COA4 (CHCH domain-containing protein), Cavia porcellus [A0A286XC86]

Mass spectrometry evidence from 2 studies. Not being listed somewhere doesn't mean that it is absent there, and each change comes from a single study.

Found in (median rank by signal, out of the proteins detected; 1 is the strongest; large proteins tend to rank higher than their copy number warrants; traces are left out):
  retina  rank 3400 of 6600 (1 study)
  sclera  rank 4300 of 6100 (1 study)

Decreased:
  aortic constriction plus isoproterenol heart failure vs sham control, in left ventricle free wall of guinea pig hearts: 2.3-fold (n=4)